**Canis lupus APOC1, Apolipoprotein C-I**

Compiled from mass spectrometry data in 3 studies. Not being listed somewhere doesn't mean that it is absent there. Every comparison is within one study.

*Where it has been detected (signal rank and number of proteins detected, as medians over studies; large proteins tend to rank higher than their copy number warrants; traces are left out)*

blood plasma — no. 33 of 220 (1 study)
cerebrospinal fluid — no. 170 of 1000 (1 study)

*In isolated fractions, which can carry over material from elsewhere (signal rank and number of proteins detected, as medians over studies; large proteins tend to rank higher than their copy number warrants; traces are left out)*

cerebrospinal fluid, SEC fraction 5 — no. 20 of 1200 (1 study)
cerebrospinal fluid, SEC fraction 4 — no. 25 of 1100 (1 study)
cerebrospinal fluid, extracellular vesicles — no. 55 of 1300 (1 study)
blood serum, depleted of abundant proteins — no. 58 of 370 (1 study)
cerebrospinal fluid, depleted of abundant proteins — no. 110 of 1100 (1 study)

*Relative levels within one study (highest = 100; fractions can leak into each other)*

fractions of cerebrospinal fluid: SEC fraction 4 100, SEC fraction 5 69, extracellular vesicles 28, depleted of abundant proteins 13, down to whole 5

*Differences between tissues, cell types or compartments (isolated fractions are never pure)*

SEC fraction 3 (EV-enriched) vs intact CSF [pooled cerebrospinal fluid from dogs]: 5.5x higher (n=3)
SEC fraction 3 vs SEC fraction 4 [pooled cerebrospinal fluid from dogs]: 4.9x lower (n=3)
SEC fraction 3 vs SEC fraction 5 [pooled cerebrospinal fluid from dogs]: 4.2x lower (n=3)